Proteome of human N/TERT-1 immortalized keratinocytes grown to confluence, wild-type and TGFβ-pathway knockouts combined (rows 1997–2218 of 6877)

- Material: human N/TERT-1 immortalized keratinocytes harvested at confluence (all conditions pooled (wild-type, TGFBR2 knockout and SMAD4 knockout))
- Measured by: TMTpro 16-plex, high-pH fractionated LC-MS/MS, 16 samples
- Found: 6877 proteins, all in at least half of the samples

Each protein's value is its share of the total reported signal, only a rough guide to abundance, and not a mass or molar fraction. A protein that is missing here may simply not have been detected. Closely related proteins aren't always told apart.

1997. PAM16, Mitochondrial import inner membrane translocase subunit TIM16  80 ppm
1998. SOAT1, Sterol O-acyltransferase 1  80 ppm
1999. SPRR3, Small proline-rich protein 3  80 ppm
2000. MYCBP2, E3 ubiquitin-protein ligase MYCBP2  80 ppm
2001. TPBG, Trophoblast glycoprotein  80 ppm
2002. TPP1, Tripeptidyl-peptidase 1  79 ppm
2003. ACAA2, 3-ketoacyl-CoA thiolase, mitochondrial  79 ppm
2004. FAU, Ubiquitin-like FUBI-ribosomal protein eS30 fusion protein  79 ppm
2005. SERPINE1, Plasminogen activator inhibitor 1  79 ppm
2006. CD276, CD276 antigen  79 ppm
2007. ESRP1, Epithelial splicing regulatory protein 1  79 ppm
2008. EXOSC9, Exosome complex component RRP45  79 ppm
2009. JAG1, Protein jagged-1  79 ppm
2010. LMAN2L, VIP36-like protein  79 ppm
2011. PCM1, Pericentriolar material 1 protein  79 ppm
2012. ITCH, E3 ubiquitin-protein ligase Itchy homolog  79 ppm
2013. PPP4R3A, Serine/threonine-protein phosphatase 4 regulatory subunit 3A  79 ppm
2014. ACADSB, Short/branched chain specific acyl-CoA dehydrogenase, mitochondrial  79 ppm
2015. SP110, Sp110 nuclear body protein  79 ppm
2016. GOLGA7, Golgin subfamily A member 7  79 ppm
2017. PPT1, Palmitoyl-protein thioesterase 1  79 ppm
2018. MED12, Mediator of RNA polymerase II transcription subunit 12  79 ppm
2019. LSM3, U6 snRNA-associated Sm-like protein LSm3  79 ppm
2020. PAF1, RNA polymerase II-associated factor 1 homolog  78 ppm
2021. KPNA3, Importin subunit alpha-4  78 ppm
2022. ERBB2, Receptor tyrosine-protein kinase erbB-2  78 ppm
2023. ABHD16A, Phosphatidylserine lipase ABHD16A  78 ppm
2024. ECE1, Endothelin-converting enzyme 1  78 ppm
2025. COPS4, COP9 signalosome complex subunit 4  78 ppm
2026. KRT2, Keratin, type II cytoskeletal 2 epidermal  78 ppm
2027. SPRYD4, SPRY domain-containing protein 4  78 ppm
2028. MED24, Mediator of RNA polymerase II transcription subunit 24  78 ppm
2029. ACSF3, Malonate--CoA ligase ACSF3, mitochondrial  78 ppm
2030. SEPTIN7, Septin-7  78 ppm
2031. NRAS, GTPase NRas  78 ppm
2032. SEC13, Protein SEC13 homolog  78 ppm
2033. TACO1, Translational activator of cytochrome c oxidase 1  78 ppm
2034. ITGB5, Integrin beta-5  78 ppm
2035. NDUFB11, NADH dehydrogenase [ubiquinone] 1 beta subcomplex subunit 11, mitochondrial  78 ppm
2036. TXNL4A, Thioredoxin-like protein 4A  78 ppm
2037. ABCB7, Iron-sulfur clusters transporter ABCB7, mitochondrial  78 ppm
2038. ZNF830, Zinc finger protein 830  78 ppm
2039. ALG2, Alpha-1,3/1,6-mannosyltransferase ALG2  78 ppm
2040. DHX37, Probable ATP-dependent RNA helicase DHX37  77 ppm
2041. SNX27, Sorting nexin-27  77 ppm
2042. ATP6V1C1, V-type proton ATPase subunit C 1  77 ppm
2043. FDX1, Adrenodoxin, mitochondrial  77 ppm
2044. ROBO1, Roundabout homolog 1  77 ppm
2045. SAMD9, Sterile alpha motif domain-containing protein 9  77 ppm
2046. MORC3, MORC family CW-type zinc finger protein 3  77 ppm
2047. S100A11, Protein S100-A11  77 ppm
2048. CUL3, Cullin-3  77 ppm
2049. H2AC21, Histone H2A type 2-B  77 ppm
2050. MRPS11, Small ribosomal subunit protein uS11m  77 ppm
2051. PPIH, Peptidyl-prolyl cis-trans isomerase H  77 ppm
2052. CTBP1, C-terminal-binding protein 1  76 ppm
2053. ITSN2, Intersectin-2  76 ppm
2054. CYC1, Cytochrome c1, heme protein, mitochondrial  76 ppm
2055. EPS15L1, Epidermal growth factor receptor substrate 15-like 1  76 ppm
2056. SIL1, Nucleotide exchange factor SIL1  76 ppm
2057. SUMF2, Inactive C-alpha-formylglycine-generating enzyme 2  76 ppm
2058. POGLUT1, Protein O-glucosyltransferase 1  76 ppm
2059. AKAP8L, A-kinase anchor protein 8-like  76 ppm
2060. SCAF1, Splicing factor, arginine/serine-rich 19  76 ppm
2061. LPCAT3, Lysophospholipid acyltransferase 5  76 ppm
2062. EDF1, Endothelial differentiation-related factor 1  76 ppm
2063. CLCN7, H(+)/Cl(-) exchange transporter 7  76 ppm
2064. SLK, STE20-like serine/threonine-protein kinase  75 ppm
2065. SLC38A10, Solute carrier family 38 member 10  75 ppm
2066. UFD1, Ubiquitin recognition factor in ER-associated degradation protein 1  75 ppm
2067. NSUN4, 5-cytosine rRNA methyltransferase NSUN4  75 ppm
2068. VASP, Vasodilator-stimulated phosphoprotein  75 ppm
2069. SPRR1A, Cornifin-A  75 ppm
2070. AREG, Amphiregulin  75 ppm
2071. COPG2, Coatomer subunit gamma-2  75 ppm
2072. POGLUT2, Protein O-glucosyltransferase 2  75 ppm
2073. DNAJB12, DnaJ homolog subfamily B member 12  75 ppm
2074. TMED3, Transmembrane emp24 domain-containing protein 3  75 ppm
2075. MECR, Enoyl-[acyl-carrier-protein] reductase, mitochondrial  75 ppm
2076. YWHAH, 14-3-3 protein eta  75 ppm
2077. POGZ, Pogo transposable element with ZNF domain  75 ppm
2078. TCF20, Transcription factor 20  75 ppm
2079. IGF1R, Insulin-like growth factor 1 receptor  75 ppm
2080. PGD, 6-phosphogluconate dehydrogenase, decarboxylating  75 ppm
2081. GRWD1, Glutamate-rich WD repeat-containing protein 1  74 ppm
2082. NHERF1, Na(+)/H(+) exchange regulatory cofactor NHE-RF1  74 ppm
2083. GCSH, Glycine cleavage system H protein, mitochondrial  74 ppm
2084. ATP6V1E1, V-type proton ATPase subunit E 1  74 ppm
2085. UNC45A, Protein unc-45 homolog A  74 ppm
2086. APOBEC3C, DNA dC->dU-editing enzyme APOBEC-3C  74 ppm
2087. ETF1, Eukaryotic peptide chain release factor subunit 1  74 ppm
2088. MBD2, Methyl-CpG-binding domain protein 2  74 ppm
2089. LIG3, DNA ligase 3  74 ppm
2090. RHEB, GTP-binding protein Rheb  74 ppm
2091. ARPC1A, Actin-related protein 2/3 complex subunit 1A  74 ppm
2092. MAPRE1, Microtubule-associated protein RP/EB family member 1  74 ppm
2093. NHSL3, NHS-like protein 3  74 ppm
2094. SULF2, Extracellular sulfatase Sulf-2  74 ppm
2095. GNAQ, Guanine nucleotide-binding protein G(q) subunit alpha  73 ppm
2096. TEX264, Testis-expressed protein 264  73 ppm
2097. ACBD5, Acyl-CoA-binding domain-containing protein 5  73 ppm
2098. PDAP1, 28 kDa heat- and acid-stable phosphoprotein  73 ppm
2099. TIMM10, Mitochondrial import inner membrane translocase subunit Tim10  73 ppm
2100. PLD3, 5'-3' exonuclease PLD3  73 ppm
2101. UBE4A, Ubiquitin conjugation factor E4 A  73 ppm
2102. ZW10, Centromere/kinetochore protein zw10 homolog  73 ppm
2103. ARID2, AT-rich interactive domain-containing protein 2  73 ppm
2104. CHAMP1, Chromosome alignment-maintaining phosphoprotein 1  73 ppm
2105. ZMYM4, Zinc finger MYM-type protein 4  73 ppm
2106. MRPL27, Large ribosomal subunit protein bL27m  73 ppm
2107. MAPK1, Mitogen-activated protein kinase 1  73 ppm
2108. CHMP6, Charged multivesicular body protein 6  73 ppm
2109. MRPS18A, Large ribosomal subunit protein mL66  73 ppm
2110. EPB41, Protein 4.1  73 ppm
2111. SEC23A, Protein transport protein Sec23A  73 ppm
2112. SRSF2, Serine/arginine-rich splicing factor 2  73 ppm
2113. FAM98A, Protein FAM98A  72 ppm
2114. TXNRD2, Thioredoxin reductase 2, mitochondrial  72 ppm
2115. PPFIBP1, Liprin-beta-1  72 ppm
2116. IDH3G, Isocitrate dehydrogenase [NAD] subunit gamma, mitochondrial  72 ppm
2117. FTH1, Ferritin heavy chain  72 ppm
2118. SF3B5, Splicing factor 3B subunit 5  72 ppm
2119. RHBDF2, Inactive rhomboid protein 2  72 ppm
2120. CDC40, Pre-mRNA-processing factor 17  72 ppm
2121. DPF2, Zinc finger protein ubi-d4  72 ppm
2122. FMNL2, Formin-like protein 2  72 ppm
2123. MRPL35, Large ribosomal subunit protein bL35m  72 ppm
2124. EMC10, ER membrane protein complex subunit 10  72 ppm
2125. MRPL28, Large ribosomal subunit protein bL28m  72 ppm
2126. FXR2, RNA-binding protein FXR2  72 ppm
2127. FKBP3, Peptidyl-prolyl cis-trans isomerase FKBP3  72 ppm
2128. PRRC2A, Protein PRRC2A  71 ppm
2129. RAB22A, Ras-related protein Rab-22A  71 ppm
2130. CERS2, Ceramide synthase 2  71 ppm
2131. DHX36, ATP-dependent DNA/RNA helicase DHX36  71 ppm
2132. EPHB4, Ephrin type-B receptor 4  71 ppm
2133. MTHFD1, C-1-tetrahydrofolate synthase, cytoplasmic  71 ppm
2134. THEM6, Protein THEM6  71 ppm
2135. VAT1, Synaptic vesicle membrane protein VAT-1 homolog  71 ppm
2136. RAB3GAP1, Rab3 GTPase-activating protein catalytic subunit  71 ppm
2137. TMEM97, Sigma intracellular receptor 2  71 ppm
2138. SIPA1L3, Signal-induced proliferation-associated 1-like protein 3  71 ppm
2139. PLXNA2, Plexin-A2  71 ppm
2140. RFC2, Replication factor C subunit 2  71 ppm
2141. PDCD6, Programmed cell death protein 6  71 ppm
2142. SMARCD1, SWI/SNF-related matrix-associated actin-dependent regulator of chromatin subfamily D member 1  71 ppm
2143. STUB1, E3 ubiquitin-protein ligase CHIP  71 ppm
2144. TMBIM1, Protein lifeguard 3  71 ppm
2145. IWS1, Protein IWS1 homolog  71 ppm
2146. L1CAM, Neural cell adhesion molecule L1  70 ppm
2147. RAB38, Ras-related protein Rab-38  70 ppm
2148. DECR2, Peroxisomal 2,4-dienoyl-CoA reductase [(3E)-enoyl-CoA-producing]  70 ppm
2149. CYP2S1, Cytochrome P450 2S1  70 ppm
2150. FAM210B, Protein FAM210B, mitochondrial  70 ppm
2151. CSNK2A2, Casein kinase II subunit alpha'  70 ppm
2152. FOXRED1, FAD-dependent oxidoreductase domain-containing protein 1  70 ppm
2153. NF2, Merlin  70 ppm
2154. CENPB, Major centromere autoantigen B  70 ppm
2155. FILIP1L, Filamin A-interacting protein 1-like  70 ppm
2156. SERPINB2, Plasminogen activator inhibitor 2  70 ppm
2157. RAP2C, Ras-related protein Rap-2c  70 ppm
2158. MPST, 3-mercaptopyruvate sulfurtransferase  70 ppm
2159. ZCCHC8, Zinc finger CCHC domain-containing protein 8  70 ppm
2160. EPB41L1, Band 4.1-like protein 1  70 ppm
2161. CCDC134, Coiled-coil domain-containing protein 134  70 ppm
2162. DNAJC1, DnaJ homolog subfamily C member 1  70 ppm
2163. DPYSL2, Dihydropyrimidinase-related protein 2  70 ppm
2164. GTF3C3, General transcription factor 3C polypeptide 3  70 ppm
2165. CCDC51, Mitochondrial potassium channel  69 ppm
2166. PPIL4, Peptidyl-prolyl cis-trans isomerase-like 4  69 ppm
2167. H2AC20, Histone H2A type 2-C  69 ppm
2168. GATAD2A, Transcriptional repressor p66-alpha  69 ppm
2169. ALDH1A1, Aldehyde dehydrogenase 1A1  69 ppm
2170. GDAP1, Ganglioside-induced differentiation-associated protein 1  69 ppm
2171. CHD1, Chromodomain-helicase-DNA-binding protein 1  69 ppm
2172. TIMM21, Mitochondrial import inner membrane translocase subunit Tim21  69 ppm
2173. OXA1L, Mitochondrial inner membrane protein OXA1L  69 ppm
2174. EWSR1, RNA-binding protein EWS  69 ppm
2175. SLC4A2, Anion exchange protein 2  69 ppm
2176. ANXA4, Annexin A4  69 ppm
2177. NCBP3, Nuclear cap-binding protein subunit 3  69 ppm
2178. TGFB1, Transforming growth factor beta-1 proprotein  69 ppm
2179. ENY2, Transcription and mRNA export factor ENY2  69 ppm
2180. ADRM1, Proteasomal ubiquitin receptor ADRM1  69 ppm
2181. PSMA2, Proteasome subunit alpha type-2  69 ppm
2182. NAA15, N-alpha-acetyltransferase 15, NatA auxiliary subunit  69 ppm
2183. PYCR1, Pyrroline-5-carboxylate reductase 1, mitochondrial  69 ppm
2184. EPHA1, Ephrin type-A receptor 1  68 ppm
2185. HLA-B, HLA class I histocompatibility antigen, B alpha chain  68 ppm
2186. GOSR1, Golgi SNAP receptor complex member 1  68 ppm
2187. RAB8B, Ras-related protein Rab-8B  68 ppm
2188. HSPA4L, Heat shock 70 kDa protein 4L  68 ppm
2189. BAIAP2L1, BAR/IMD domain-containing adapter protein 2-like 1  68 ppm
2190. UACA, Uveal autoantigen with coiled-coil domains and ankyrin repeats  68 ppm
2191. EXOSC7, Exosome complex component RRP42  68 ppm
2192. CAPN2, Calpain-2 catalytic subunit  68 ppm
2193. TRIM25, E3 ubiquitin/ISG15 ligase TRIM25  68 ppm
2194. SMARCA2, SWI/SNF-related matrix-associated actin-dependent regulator of chromatin subfamily A member 2  68 ppm
2195. WAPL, Wings apart-like protein homolog  68 ppm
2196. INTS11, Integrator complex subunit 11  68 ppm
2197. ATP11B, Phospholipid-transporting ATPase IF  68 ppm
2198. ATRN, Attractin  68 ppm
2199. ENAH, Protein enabled homolog  68 ppm
2200. CNTN1, Contactin-1  68 ppm
2201. DDX39A, ATP-dependent RNA helicase DDX39A  67 ppm
2202. RFT1, Man(5)GlcNAc(2)-PP-dolichol translocation protein RFT1  67 ppm
2203. PTPN2, Tyrosine-protein phosphatase non-receptor type 2  67 ppm
2204. MICAL2, [F-actin]-monooxygenase MICAL2  67 ppm
2205. SIAE, Sialate O-acetylesterase  67 ppm
2206. SNRPF, Small nuclear ribonucleoprotein F  67 ppm
2207. SLC35F6, Solute carrier family 35 member F6  67 ppm
2208. DNM2, Dynamin-2  67 ppm
2209. NIPSNAP3A, Protein NipSnap homolog 3A  67 ppm
2210. ISG15, Ubiquitin-like protein ISG15  67 ppm
2211. SLC33A1, Acetyl-coenzyme A transporter 1  67 ppm
2212. SELENOF, Selenoprotein F  67 ppm
2213. HTRA2, Serine protease HTRA2, mitochondrial  67 ppm
2214. DIABLO, Diablo IAP-binding mitochondrial protein  67 ppm
2215. PDLIM4, PDZ and LIM domain protein 4  67 ppm
2216. INTS13, Integrator complex subunit 13  67 ppm
2217. PHF6, PHD finger protein 6  67 ppm
2218. MRPS24, Small ribosomal subunit protein uS3m  67 ppm